recA, Protein RecA, Akkermansia muciniphila [B2UPW5]

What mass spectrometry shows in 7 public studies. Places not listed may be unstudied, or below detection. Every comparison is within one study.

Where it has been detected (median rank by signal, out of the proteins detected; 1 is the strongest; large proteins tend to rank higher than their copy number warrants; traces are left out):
cultured cells — rank 240 of 1300 (5 studies, 160 to 250)
feces (Mus musculus with Bacteroides caecimuris with Akkermansia muciniphila) — rank 1600 of 3900 (1 study)

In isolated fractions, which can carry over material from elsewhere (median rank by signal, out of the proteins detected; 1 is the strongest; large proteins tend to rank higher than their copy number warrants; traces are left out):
cultured cells, extracellular vesicles — rank 33 of 1200 (1 study)
cultured cells, EV-free supernatant — rank 290 of 1000 (1 study)

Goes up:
added Akkermansia muciniphila vs Bacteroides caecimuris alone, in control mice [feces of gnotobiotic mice colonized with Bacteroides caecimuris]: quantified only in wild type, +Akkermansia (n=6)
added Akkermansia muciniphila vs Bacteroides caecimuris alone, in Hsp60-deleted mice [feces of gnotobiotic mice colonized with Bacteroides caecimuris]: quantified only in Hsp60 deletion, +Akkermansia (n=6)

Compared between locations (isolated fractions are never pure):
extracellular vesicles vs EV-free supernatant [secreted fractions of Akkermansia muciniphila culture medium]: 3.6x higher (n=3)